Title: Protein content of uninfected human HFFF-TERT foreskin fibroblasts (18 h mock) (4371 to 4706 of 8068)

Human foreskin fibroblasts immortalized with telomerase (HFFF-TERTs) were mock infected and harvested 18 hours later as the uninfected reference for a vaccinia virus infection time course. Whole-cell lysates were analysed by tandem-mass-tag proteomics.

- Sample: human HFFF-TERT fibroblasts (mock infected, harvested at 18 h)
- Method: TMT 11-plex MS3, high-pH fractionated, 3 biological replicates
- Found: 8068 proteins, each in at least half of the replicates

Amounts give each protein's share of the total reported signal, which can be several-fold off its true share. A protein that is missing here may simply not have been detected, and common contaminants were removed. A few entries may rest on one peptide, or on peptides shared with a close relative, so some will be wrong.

4371. AGO4, Protein argonaute-4 [Q9HCK5]	43 ppm
4372. BMP1, Bone morphogenetic protein 1 [P13497]	43 ppm
4373. TYMS, Thymidylate synthase [P04818]	43 ppm
4374. LRWD1, Leucine-rich repeat and WD repeat-containing protein 1 [Q9UFC0]	43 ppm
4375. AJUBA, LIM domain-containing protein ajuba [Q96IF1]	43 ppm
4376. CCNYL1, Cyclin-Y-like protein 1 [Q8N7R7]	43 ppm
4377. PPP2R5C, Serine/threonine-protein phosphatase 2A 56 kDa regulatory subunit gamma isoform [Q13362]	43 ppm
4378. MPP7, MAGUK p55 subfamily member 7 [Q5T2T1]	43 ppm
4379. DAAM1, Disheveled-associated activator of morphogenesis 1 [Q9Y4D1]	43 ppm
4380. TMEM237, Transmembrane protein 237 [Q96Q45]	43 ppm
4381. IVNS1ABP, Influenza virus NS1A-binding protein [Q9Y6Y0]	43 ppm
4382. BCAR3, Breast cancer anti-estrogen resistance protein 3 [O75815]	43 ppm
4383. CD276, CD276 antigen [Q5ZPR3]	43 ppm
4384. MRPS16, Small ribosomal subunit protein bS16m [Q9Y3D3]	43 ppm
4385. GTF2B, Transcription initiation factor IIB [Q00403]	43 ppm
4386. RIOK3, Serine/threonine-protein kinase RIO3 [O14730]	43 ppm
4387. BRK1, Protein BRICK1 [Q8WUW1]	43 ppm
4388. MIPEP, Mitochondrial intermediate peptidase [Q99797]	43 ppm
4389. ZFYVE26, Zinc finger FYVE domain-containing protein 26 [Q68DK2]	43 ppm
4390. ANKS1A, Ankyrin repeat and SAM domain-containing protein 1A [Q92625]	43 ppm
4391. ARNT, Aryl hydrocarbon receptor nuclear translocator [P27540]	43 ppm
4392. DOHH, Deoxyhypusine hydroxylase [Q9BU89]	43 ppm
4393. IFNGR1, Interferon gamma receptor 1 [P15260]	43 ppm
4394. C5orf24, UPF0461 protein C5orf24 [Q7Z6I8]	43 ppm
4395. UBL4A, Ubiquitin-like protein 4A [P11441]	43 ppm
4396. CNOT9, CCR4-NOT transcription complex subunit 9 [Q92600]	43 ppm
4397. SMARCAL1, SWI/SNF-related matrix-associated actin-dependent regulator of chromatin subfamily A-like protein 1 [Q9NZC9]	43 ppm
4398. DENND1A, DENN domain-containing protein 1A [Q8TEH3]	43 ppm
4399. ORC5, Origin recognition complex subunit 5 [O43913]	43 ppm
4400. PIP5K1C, Phosphatidylinositol 4-phosphate 5-kinase type-1 gamma [O60331]	43 ppm
4401. CHURC1, Protein Churchill [Q8WUH1]	43 ppm
4402. GUF1, Translation factor GUF1, mitochondrial [Q8N442]	43 ppm
4403. NCKAP5L, Nck-associated protein 5-like [Q9HCH0]	43 ppm
4404. MTMR1, Phosphatidylinositol-3-phosphate phosphatase MTMR1 [Q13613]	43 ppm
4405. COX17, Cytochrome c oxidase copper chaperone [Q14061]	43 ppm
4406. NTMT1, N-terminal Xaa-Pro-Lys N-methyltransferase 1 [Q9BV86]	43 ppm
4407. DCTN6, Dynactin subunit 6 [O00399]	43 ppm
4408. TEX264, Testis-expressed protein 264 [Q9Y6I9]	43 ppm
4409. DCUN1D5, DCN1-like protein 5 [Q9BTE7]	43 ppm
4410. TWIST2, Twist-related protein 2 [Q8WVJ9]	43 ppm
4411. RHOT1, Mitochondrial Rho GTPase 1 [Q8IXI2]	43 ppm
4412. ASCC1, Activating signal cointegrator 1 complex subunit 1 [Q8N9N2]	42 ppm
4413. DIP2A, Disco-interacting protein 2 homolog A [Q14689]	42 ppm
4414. ISG20L2, Interferon-stimulated 20 kDa exonuclease-like 2 [Q9H9L3]	42 ppm
4415. PEX5, Peroxisomal targeting signal 1 receptor [P50542]	42 ppm
4416. SPAST, Spastin [Q9UBP0]	42 ppm
4417. PHC2, Polyhomeotic-like protein 2 [Q8IXK0]	42 ppm
4418. MORF4L2, Mortality factor 4-like protein 2 [Q15014]	42 ppm
4419. CTSL, Procathepsin L [P07711]	42 ppm
4420. LONP2, Lon protease homolog 2, peroxisomal [Q86WA8]	42 ppm
4421. CLEC3B, Tetranectin [P05452]	42 ppm
4422. ZSWIM8, Zinc finger SWIM domain-containing protein 8 [A7E2V4]	42 ppm
4423. NOC4L, Nucleolar complex protein 4 homolog [Q9BVI4]	42 ppm
4424. H2AC21, Histone H2A type 2-B [Q8IUE6]	42 ppm
4425. TSC22D4, TSC22 domain family protein 4 [Q9Y3Q8]	42 ppm
4426. UXS1, UDP-glucuronic acid decarboxylase 1 [Q8NBZ7]	42 ppm
4427. AKAP1, A-kinase anchor protein 1, mitochondrial [Q92667]	42 ppm
4428. FASTKD2, FAST kinase domain-containing protein 2, mitochondrial [Q9NYY8]	42 ppm
4429. FZD1, Frizzled-1 [Q9UP38]	42 ppm
4430. RAB8B, Ras-related protein Rab-8B [Q92930]	42 ppm
4431. TOE1, Target of EGR1 protein 1 [Q96GM8]	42 ppm
4432. NDUFB3, NADH dehydrogenase [ubiquinone] 1 beta subcomplex subunit 3 [O43676]	42 ppm
4433. CEP192, Centrosomal protein of 192 kDa [Q8TEP8]	42 ppm
4434. GOLGA7, Golgin subfamily A member 7 [Q7Z5G4]	42 ppm
4435. MRPS25, Small ribosomal subunit protein mS25 [P82663]	42 ppm
4436. MRPL52, Large ribosomal subunit protein mL52 [Q86TS9]	42 ppm
4437. PNISR, Arginine/serine-rich protein PNISR [Q8TF01]	42 ppm
4438. TCIRG1, V-type proton ATPase 116 kDa subunit a 3 [Q13488]	42 ppm
4439. CDH6, Cadherin-6 [P55285]	42 ppm
4440. TSC1, Hamartin [Q92574]	42 ppm
4441. TBC1D10A, TBC1 domain family member 10A [Q9BXI6]	42 ppm
4442. SPC24, Kinetochore protein Spc24 [Q8NBT2]	42 ppm
4443. MBD3, Methyl-CpG-binding domain protein 3 [O95983]	42 ppm
4444. NEO1, Neogenin [Q92859]	42 ppm
4445. SLC7A5, Large neutral amino acids transporter small subunit 1 [Q01650]	42 ppm
4446. TLK2, Serine/threonine-protein kinase tousled-like 2 [Q86UE8]	42 ppm
4447. TIMM13, Mitochondrial import inner membrane translocase subunit Tim13 [Q9Y5L4]	42 ppm
4448. NANP, N-acylneuraminate-9-phosphatase [Q8TBE9]	42 ppm
4449. UNC5B, Netrin receptor UNC5B [Q8IZJ1]	42 ppm
4450. POLR2D, DNA-directed RNA polymerase II subunit RPB4 [O15514]	42 ppm
4451. NDUFA6, NADH dehydrogenase [ubiquinone] 1 alpha subcomplex subunit 6 [P56556]	42 ppm
4452. ATP6V0A2, V-type proton ATPase 116 kDa subunit a 2 [Q9Y487]	42 ppm
4453. COX7A2L, Cytochrome c oxidase subunit 7A2-like, mitochondrial [O14548]	42 ppm
4454. PPCS, Phosphopantothenate--cysteine ligase [Q9HAB8]	41 ppm
4455. R3HDM4, R3H domain-containing protein 4 [Q96D70]	41 ppm
4456. CCDC71L, Coiled-coil domain-containing protein 71L [Q8N9Z2]	41 ppm
4457. SNRPE, Small nuclear ribonucleoprotein E [P62304]	41 ppm
4458. RYBP, RING1 and YY1-binding protein [Q8N488]	41 ppm
4459. TRIM38, E3 ubiquitin-protein ligase TRIM38 [O00635]	41 ppm
4460. RALGAPB, Ral GTPase-activating protein subunit beta [Q86X10]	41 ppm
4461. GNB4, Guanine nucleotide-binding protein subunit beta-4 [Q9HAV0]	41 ppm
4462. TARS3, Threonine--tRNA ligase 2, cytoplasmic [A2RTX5]	41 ppm
4463. TARBP2, RISC-loading complex subunit TARBP2 [Q15633]	41 ppm
4464. ANTXR1, Anthrax toxin receptor 1 [Q9H6X2]	41 ppm
4465. SRPX, Sushi repeat-containing protein SRPX [P78539]	41 ppm
4466. LRRC8D, Volume-regulated anion channel subunit LRRC8D [Q7L1W4]	41 ppm
4467. ZFPL1, Zinc finger protein-like 1 [O95159]	41 ppm
4468. CHSY1, Chondroitin sulfate synthase 1 [Q86X52]	41 ppm
4469. KNL1, Outer kinetochore KNL1 complex subunit KNL1 [Q8NG31]	41 ppm
4470. EPHB4, Ephrin type-B receptor 4 [P54760]	41 ppm
4471. MZT2B, Mitotic-spindle organizing protein 2B [Q6NZ67]	41 ppm
4472. CALHM5, Calcium homeostasis modulator protein 5 [Q8N5C1]	41 ppm
4473. RAB9A, Ras-related protein Rab-9A [P51151]	41 ppm
4474. OSBPL10, Oxysterol-binding protein-related protein 10 [Q9BXB5]	41 ppm
4475. EXOSC3, Exosome complex component RRP40 [Q9NQT5]	41 ppm
4476. WDR6, tRNA (34-2'-O)-methyltransferase regulator WDR6 [Q9NNW5]	41 ppm
4477. CHMP5, Charged multivesicular body protein 5 [Q9NZZ3]	41 ppm
4478. DGCR8, Microprocessor complex subunit DGCR8 [Q8WYQ5]	41 ppm
4479. ATP6AP2, Renin receptor [O75787]	41 ppm
4480. NCDN, Neurochondrin [Q9UBB6]	41 ppm
4481. BPHL, Serine hydrolase BPHL [Q86WA6]	41 ppm
4482. NARS2, Asparaginyl-tRNA synthetase [Q96I59]	41 ppm
4483. CLNS1A, Methylosome subunit pICln [P54105]	41 ppm
4484. PDCD6, Programmed cell death protein 6 [O75340]	41 ppm
4485. NOP9, Nucleolar protein 9 [Q86U38]	41 ppm
4486. RAP1A, Ras-related protein Rap-1A [P62834]	41 ppm
4487. ANKRD54, Ankyrin repeat domain-containing protein 54 [Q6NXT1]	41 ppm
4488. SNAPIN, SNARE-associated protein Snapin [O95295]	41 ppm
4489. HINT2, Adenosine 5'-monophosphoramidase HINT2 [Q9BX68]	41 ppm
4490. FNBP1L, Formin-binding protein 1-like [Q5T0N5]	41 ppm
4491. RMI2, RecQ-mediated genome instability protein 2 [Q96E14]	41 ppm
4492. CDC123, Translation initiation factor eIF2 assembly protein [O75794]	41 ppm
4493. COMMD6, COMM domain-containing protein 6 [Q7Z4G1]	41 ppm
4494. PITPNM1, Membrane-associated phosphatidylinositol transfer protein 1 [O00562]	41 ppm
4495. SHFL, Shiftless antiviral inhibitor of ribosomal frameshifting protein [Q9NUL5]	41 ppm
4496. CEP89, Centrosomal protein of 89 kDa [Q96ST8]	41 ppm
4497. INPP5K, Inositol polyphosphate 5-phosphatase K [Q9BT40]	41 ppm
4498. MNAT1, CDK-activating kinase assembly factor MAT1 [P51948]	41 ppm
4499. GLI2, Zinc finger protein GLI2 [P10070]	41 ppm
4500. HECTD4, Probable E3 ubiquitin-protein ligase HECTD4 [Q9Y4D8]	41 ppm
4501. COL5A3, Collagen alpha-3(V) chain [P25940]	41 ppm
4502. WDR13, WD repeat-containing protein 13 [Q9H1Z4]	41 ppm
4503. PANX1, Pannexin-1 [Q96RD7]	41 ppm
4504. USF2, Upstream stimulatory factor 2 [Q15853]	41 ppm
4505. WDR55, WD repeat-containing protein 55 [Q9H6Y2]	41 ppm
4506. CEP152, Centrosomal protein of 152 kDa [O94986]	41 ppm
4507. TRIM27, Zinc finger protein RFP [P14373]	41 ppm
4508. CDKAL1, Threonylcarbamoyladenosine tRNA methylthiotransferase [Q5VV42]	41 ppm
4509. LYPLA1, Acyl-protein thioesterase 1 [O75608]	41 ppm
4510. CDK6, Cyclin-dependent kinase 6 [Q00534]	41 ppm
4511. MTMR9, Myotubularin-related protein 9 [Q96QG7]	41 ppm
4512. HEATR6, HEAT repeat-containing protein 6 [Q6AI08]	41 ppm
4513. AK5, Adenylate kinase isoenzyme 5 [Q9Y6K8]	41 ppm
4514. MAPK9, Mitogen-activated protein kinase 9 [P45984]	41 ppm
4515. NDUFC2, NADH dehydrogenase [ubiquinone] 1 subunit C2 [O95298]	40 ppm
4516. METTL1, tRNA (guanine-N(7)-)-methyltransferase [Q9UBP6]	40 ppm
4517. HDAC5, Histone deacetylase 5 [Q9UQL6]	40 ppm
4518. COPS9, COP9 signalosome complex subunit 9 [Q8WXC6]	40 ppm
4519. MVB12A, Multivesicular body subunit 12A [Q96EY5]	40 ppm
4520. ATP11B, Phospholipid-transporting ATPase IF [Q9Y2G3]	40 ppm
4521. DNAJB2, DnaJ homolog subfamily B member 2 [P25686]	40 ppm
4522. MIS12, Protein MIS12 homolog [Q9H081]	40 ppm, detected in 2 of 3
4523. DOK1, Docking protein 1 [Q99704]	40 ppm
4524. TM9SF1, Transmembrane 9 superfamily member 1 [O15321]	40 ppm
4525. SLC2A3, Solute carrier family 2, facilitated glucose transporter member 3 [P11169]	40 ppm
4526. TYK2, Non-receptor tyrosine-protein kinase TYK2 [P29597]	40 ppm
4527. XIAP, E3 ubiquitin-protein ligase XIAP [P98170]	40 ppm
4528. DLG2, Disks large homolog 2 [Q15700]	40 ppm
4529. RBSN, Rabenosyn-5 [Q9H1K0]	40 ppm
4530. PEAR1, Platelet endothelial aggregation receptor 1 [Q5VY43]	40 ppm
4531. SEC14L2, SEC14-like protein 2 [O76054]	40 ppm
4532. EARS2, Nondiscriminating glutamyl-tRNA synthetase EARS2, mitochondrial [Q5JPH6]	40 ppm
4533. CROT, Peroxisomal carnitine O-octanoyltransferase [Q9UKG9]	40 ppm
4534. SLC39A10, Zinc transporter ZIP10 [Q9ULF5]	40 ppm
4535. UBA7, Ubiquitin-like modifier-activating enzyme 7 [P41226]	40 ppm
4536. ARL15, ADP-ribosylation factor-like protein 15 [Q9NXU5]	40 ppm
4537. PHACTR4, Phosphatase and actin regulator 4 [Q8IZ21]	40 ppm
4538. UNK, RING finger protein unkempt homolog [Q9C0B0]	40 ppm
4539. SNUPN, Snurportin-1 [O95149]	40 ppm
4540. FAM120B, Constitutive coactivator of peroxisome proliferator-activated receptor gamma [Q96EK7]	40 ppm
4541. DCAF8, DDB1- and CUL4-associated factor 8 [Q5TAQ9]	40 ppm
4542. GPAT4, Glycerol-3-phosphate acyltransferase 4 [Q86UL3]	40 ppm
4543. WIPI1, WD repeat domain phosphoinositide-interacting protein 1 [Q5MNZ9]	40 ppm
4544. MRPS28, Small ribosomal subunit protein bS1m [Q9Y2Q9]	40 ppm
4545. DCP1B, mRNA-decapping enzyme 1B [Q8IZD4]	40 ppm
4546. SUPT4H1, Transcription elongation factor SPT4 [P63272]	40 ppm
4547. FNBP4, Formin-binding protein 4 [Q8N3X1]	40 ppm
4548. SELENBP1, Methanethiol oxidase [Q13228]	40 ppm
4549. ZNF280D, Zinc finger protein 280D [Q6N043]	40 ppm
4550. INPP4A, Inositol polyphosphate-4-phosphatase type I A [Q96PE3]	40 ppm
4551. TAF1, Transcription initiation factor TFIID subunit 1 [P21675]	40 ppm
4552. RBM45, RNA-binding protein 45 [Q8IUH3]	40 ppm
4553. CAV2, Caveolin-2 [P51636]	40 ppm
4554. ATXN1, Ataxin-1 [P54253]	40 ppm
4555. HSPB8, Heat shock protein beta-8 [Q9UJY1]	40 ppm
4556. C8orf33, UPF0488 protein C8orf33 [Q9H7E9]	40 ppm
4557. DVL3, Segment polarity protein dishevelled homolog DVL-3 [Q92997]	40 ppm
4558. NOL3, Nucleolar protein 3 [O60936]	40 ppm
4559. MGAT1, Alpha-1,3-mannosyl-glycoprotein 2-beta-N-acetylglucosaminyltransferase [P26572]	40 ppm
4560. MFF, Mitochondrial fission factor [Q9GZY8]	40 ppm
4561. ANKRD52, Serine/threonine-protein phosphatase 6 regulatory ankyrin repeat subunit C [Q8NB46]	40 ppm
4562. OTUD6B, Deubiquitinase OTUD6B [Q8N6M0]	40 ppm
4563. GABARAPL1, Gamma-aminobutyric acid receptor-associated protein-like 1 [Q9H0R8]	40 ppm
4564. EMC4, ER membrane protein complex subunit 4 [Q5J8M3]	39 ppm
4565. TTC17, Tetratricopeptide repeat protein 17 [Q96AE7]	39 ppm
4566. KMT2D, Histone-lysine N-methyltransferase 2D [O14686]	39 ppm
4567. VPS28, Vacuolar protein sorting-associated protein 28 homolog [Q9UK41]	39 ppm
4568. C7orf25, UPF0415 protein C7orf25 [Q9BPX7]	39 ppm
4569. MTMR3, Phosphatidylinositol-3,5-bisphosphate 3-phosphatase MTMR3 [Q13615]	39 ppm
4570. DOCK6, Dedicator of cytokinesis protein 6 [Q96HP0]	39 ppm
4571. REPIN1, DNA-binding protein REPIN1 [Q9BWE0]	39 ppm
4572. DNASE2, Deoxyribonuclease-2-alpha [O00115]	39 ppm
4573. EMG1, Ribosomal RNA small subunit methyltransferase NEP1 [Q92979]	39 ppm
4574. GINS3, DNA replication complex GINS protein PSF3 [Q9BRX5]	39 ppm
4575. CAAP1, Caspase activity and apoptosis inhibitor 1 [Q9H8G2]	39 ppm
4576. CHP1, Calcineurin B homologous protein 1 [Q99653]	39 ppm
4577. PCDHGC3, Protocadherin gamma-C3 [Q9UN70]	39 ppm
4578. NID1, Nidogen-1 [P14543]	39 ppm
4579. UHRF2, E3 ubiquitin-protein ligase UHRF2 [Q96PU4]	39 ppm
4580. NIP7, 60S ribosome subunit biogenesis protein NIP7 homolog [Q9Y221]	39 ppm
4581. SPCS3, Signal peptidase complex subunit 3 [P61009]	39 ppm
4582. SPATA20, Spermatogenesis-associated protein 20 [Q8TB22]	39 ppm
4583. VTI1A, Vesicle transport through interaction with t-SNAREs homolog 1A [Q96AJ9]	39 ppm
4584. DDI2, Protein DDI1 homolog 2 [Q5TDH0]	39 ppm
4585. C11orf98, Uncharacterized protein C11orf98 [E9PRG8]	39 ppm
4586. CDR2L, Cerebellar degeneration-related protein 2-like [Q86X02]	39 ppm
4587. ARHGEF6, Rho guanine nucleotide exchange factor 6 [Q15052]	39 ppm
4588. MRPS15, Small ribosomal subunit protein uS15m [P82914]	39 ppm
4589. XYLB, Xylulose kinase [O75191]	39 ppm
4590. SNIP1, Smad nuclear-interacting protein 1 [Q8TAD8]	39 ppm
4591. ZMIZ1, Zinc finger MIZ domain-containing protein 1 [Q9ULJ6]	39 ppm
4592. UBE2G2, Ubiquitin-conjugating enzyme E2 G2 [P60604]	39 ppm
4593. PLD3, 5'-3' exonuclease PLD3 [Q8IV08]	39 ppm
4594. GAMT, Guanidinoacetate N-methyltransferase [Q14353]	39 ppm
4595. RBPJ, Recombining binding protein suppressor of hairless [Q06330]	39 ppm
4596. CEP43, Centrosomal protein 43 [O95684]	39 ppm, detected in 2 of 3
4597. PPIP5K1, Inositol hexakisphosphate and diphosphoinositol-pentakisphosphate kinase 1 [Q6PFW1]	39 ppm
4598. CHRM2, Muscarinic acetylcholine receptor M2 [P08172]	39 ppm
4599. KCTD9, BTB/POZ domain-containing protein KCTD9 [Q7L273]	39 ppm
4600. NUBP2, Cytosolic Fe-S cluster assembly factor NUBP2 [Q9Y5Y2]	39 ppm
4601. ARFIP2, Arfaptin-2 [P53365]	39 ppm
4602. MTRR, Methionine synthase reductase [Q9UBK8]	39 ppm
4603. MRPL41, Large ribosomal subunit protein mL41 [Q8IXM3]	39 ppm
4604. SMARCD3, SWI/SNF-related matrix-associated actin-dependent regulator of chromatin subfamily D member 3 [Q6STE5]	39 ppm
4605. VPS25, Vacuolar protein-sorting-associated protein 25 [Q9BRG1]	39 ppm
4606. TAF6, Transcription initiation factor TFIID subunit 6 [P49848]	39 ppm
4607. ZNF532, Zinc finger protein 532 [Q9HCE3]	39 ppm
4608. BRIP1, Fanconi anemia group J protein [Q9BX63]	39 ppm
4609. NKIRAS1, NF-kappa-B inhibitor-interacting Ras-like protein 1 [Q9NYS0]	39 ppm
4610. WDR7, WD repeat-containing protein 7 [Q9Y4E6]	39 ppm
4611. MAGT1, Dolichyl-diphosphooligosaccharide--protein glycosyltransferase subunit MAGT1 [Q9H0U3]	39 ppm
4612. DCK, Deoxycytidine kinase [P27707]	39 ppm
4613. INTS11, Integrator complex subunit 11 [Q5TA45]	39 ppm
4614. AGPAT1, 1-acyl-sn-glycerol-3-phosphate acyltransferase alpha [Q99943]	39 ppm
4615. SLC12A9, Solute carrier family 12 member 9 [Q9BXP2]	39 ppm
4616. PLAU, Urokinase-type plasminogen activator [P00749]	39 ppm
4617. FDX1, Adrenodoxin, mitochondrial [P10109]	39 ppm
4618. PTPN9, Tyrosine-protein phosphatase non-receptor type 9 [P43378]	38 ppm
4619. BRD9, Bromodomain-containing protein 9 [Q9H8M2]	38 ppm
4620. DR1, Protein Dr1 [Q01658]	38 ppm
4621. SLC35B2, Adenosine 3'-phospho 5'-phosphosulfate transporter 1 [Q8TB61]	38 ppm
4622. ATP13A3, Polyamine-transporting ATPase 13A3 [Q9H7F0]	38 ppm
4623. ENDOG, Endonuclease G, mitochondrial [Q14249]	38 ppm
4624. ATP6AP1, V-type proton ATPase subunit S1 [Q15904]	38 ppm
4625. FMNL2, Formin-like protein 2 [Q96PY5]	38 ppm
4626. MTM1, Myotubularin [Q13496]	38 ppm
4627. MRPL28, Large ribosomal subunit protein bL28m [Q13084]	38 ppm
4628. IRF2BP2, Interferon regulatory factor 2-binding protein 2 [Q7Z5L9]	38 ppm
4629. KIAA1143, Uncharacterized protein KIAA1143 [Q96AT1]	38 ppm
4630. PMF1, Polyamine-modulated factor 1 [Q6P1K2]	38 ppm
4631. S100A3, Protein S100-A3 [P33764]	38 ppm
4632. GGA2, ADP-ribosylation factor-binding protein GGA2 [Q9UJY4]	38 ppm
4633. FANCD2, Fanconi anemia group D2 protein [Q9BXW9]	38 ppm
4634. NCSTN, Nicastrin [Q92542]	38 ppm
4635. NAA40, N-alpha-acetyltransferase 40 [Q86UY6]	38 ppm
4636. PIKFYVE, 1-phosphatidylinositol 3-phosphate 5-kinase [Q9Y2I7]	38 ppm
4637. NSUN5, 28S rRNA (cytosine-C(5))-methyltransferase [Q96P11]	38 ppm
4638. PRNP, Major prion protein [P04156]	38 ppm
4639. TRIM22, E3 ubiquitin-protein ligase TRIM22 [Q8IYM9]	38 ppm
4640. EI24, Etoposide-induced protein 2.4 homolog [O14681]	38 ppm
4641. RLIG1, RNA ligase 1 [Q8N999]	38 ppm
4642. Mgu, Uroporphyrinogen-III synthase [P10746]	38 ppm
4643. NEU1, Sialidase-1 [Q99519]	38 ppm
4644. TPRKB, EKC/KEOPS complex subunit TPRKB [Q9Y3C4]	38 ppm
4645. SSNA1, Microtubule nucleation factor SSNA1 [O43805]	38 ppm
4646. PHF2, Lysine-specific demethylase PHF2 [O75151]	38 ppm
4647. MRTFA, Myocardin-related transcription factor A [Q969V6]	38 ppm
4648. FBXL18, F-box/LRR-repeat protein 18 [Q96ME1]	38 ppm
4649. EXT2, Exostosin-2 [Q93063]	38 ppm
4650. C17orf75, Protein Njmu-R1 [Q9HAS0]	38 ppm
4651. GSDMD, Gasdermin-D [P57764]	38 ppm
4652. LHPP, Phospholysine phosphohistidine inorganic pyrophosphate phosphatase [Q9H008]	38 ppm
4653. FRA10AC1, Protein FRA10AC1 [Q70Z53]	38 ppm
4654. MMGT1, ER membrane protein complex subunit 5 [Q8N4V1]	38 ppm
4655. PTPN21, Tyrosine-protein phosphatase non-receptor type 21 [Q16825]	38 ppm
4656. RWDD4, RWD domain-containing protein 4 [Q6NW29]	38 ppm
4657. MAIP1, m-AAA protease-interacting protein 1, mitochondrial [Q8WWC4]	38 ppm
4658. MED8, Mediator of RNA polymerase II transcription subunit 8 [Q96G25]	38 ppm
4659. SLC8A1, Sodium/calcium exchanger 1 [P32418]	38 ppm
4660. LSM3, U6 snRNA-associated Sm-like protein LSm3 [P62310]	38 ppm
4661. MAP3K4, Mitogen-activated protein kinase kinase kinase 4 [Q9Y6R4]	38 ppm
4662. OBSL1, Obscurin-like protein 1 [O75147]	38 ppm
4663. PARP2, Poly [ADP-ribose] polymerase 2 [Q9UGN5]	38 ppm
4664. NT5DC2, 5'-nucleotidase domain-containing protein 2 [Q9H857]	38 ppm
4665. GATD1, Glutamine amidotransferase-like class 1 domain-containing protein 1 [Q8NB37]	38 ppm
4666. EPB41, Protein 4.1 [P11171]	38 ppm
4667. TIMM8A, Mitochondrial import inner membrane translocase subunit Tim8 A [O60220]	38 ppm
4668. HARS2, Histidine--tRNA ligase, mitochondrial [P49590]	38 ppm
4669. CASKIN2, Caskin-2 [Q8WXE0]	38 ppm
4670. SPTY2D1, Protein SPT2 homolog [Q68D10]	37 ppm
4671. CTDSPL2, CTD small phosphatase-like protein 2 [Q05D32]	37 ppm
4672. AKT1S1, Proline-rich AKT1 substrate 1 [Q96B36]	37 ppm
4673. DHX37, Probable ATP-dependent RNA helicase DHX37 [Q8IY37]	37 ppm
4674. CDCA2, Cell division cycle-associated protein 2 [Q69YH5]	37 ppm
4675. CIAO2B, Cytosolic iron-sulfur assembly component 2B [Q9Y3D0]	37 ppm
4676. UCK2, Uridine-cytidine kinase 2 [Q9BZX2]	37 ppm
4677. SDC1, Syndecan-1 [P18827]	37 ppm
4678. ORC2, Origin recognition complex subunit 2 [Q13416]	37 ppm
4679. GK, Glycerol kinase [P32189]	37 ppm
4680. CHD9, Chromodomain-helicase-DNA-binding protein 9 [Q3L8U1]	37 ppm
4681. RPRD1A, Regulation of nuclear pre-mRNA domain-containing protein 1A [Q96P16]	37 ppm
4682. SELENOH, Selenoprotein H [Q8IZQ5]	37 ppm
4683. PUDP, Pseudouridine-5'-phosphatase [Q08623]	37 ppm
4684. PRR14, Proline-rich protein 14 [Q9BWN1]	37 ppm
4685. MTIF2, Translation initiation factor IF-2, mitochondrial [P46199]	37 ppm
4686. SLC39A6, Zinc transporter ZIP6 [Q13433]	37 ppm
4687. LIMK2, LIM domain kinase 2 [P53671]	37 ppm
4688. PARVB, Beta-parvin [Q9HBI1]	37 ppm
4689. SLC35G2, Solute carrier family 35 member G2 [Q8TBE7]	37 ppm
4690. TTYH3, Protein tweety homolog 3 [Q9C0H2]	37 ppm
4691. PINX1, PIN2/TERF1-interacting telomerase inhibitor 1 [Q96BK5]	37 ppm
4692. GAA, Lysosomal alpha-glucosidase [P10253]	37 ppm
4693. GLIPR2, Golgi-associated plant pathogenesis-related protein 1 [Q9H4G4]	37 ppm
4694. EMC7, Endoplasmic reticulum membrane protein complex subunit 7 [Q9NPA0]	37 ppm
4695. PAFAH1B2, Platelet-activating factor acetylhydrolase IB subunit alpha2 [P68402]	37 ppm
4696. KATNAL1, Katanin p60 ATPase-containing subunit A-like 1 [Q9BW62]	37 ppm
4697. NEMP1, Nuclear envelope integral membrane protein 1 [O14524]	37 ppm
4698. VAMP3, Vesicle-associated membrane protein 3 [Q15836]	37 ppm
4699. MCCC1, Methylcrotonoyl-CoA carboxylase subunit alpha, mitochondrial [Q96RQ3]	37 ppm
4700. QRSL1, Glutamyl-tRNA(Gln) amidotransferase subunit A, mitochondrial [Q9H0R6]	37 ppm
4701. RGS3, Regulator of G-protein signaling 3 [P49796]	37 ppm
4702. CDK7, Cyclin-dependent kinase 7 [P50613]	37 ppm
4703. MGST1, Microsomal glutathione S-transferase 1 [P10620]	37 ppm
4704. SPCS1, Signal peptidase complex subunit 1 [Q9Y6A9]	37 ppm
4705. ERCC4, DNA repair endonuclease XPF [Q92889]	37 ppm
4706. GPATCH1, G patch domain-containing protein 1 [Q9BRR8]	37 ppm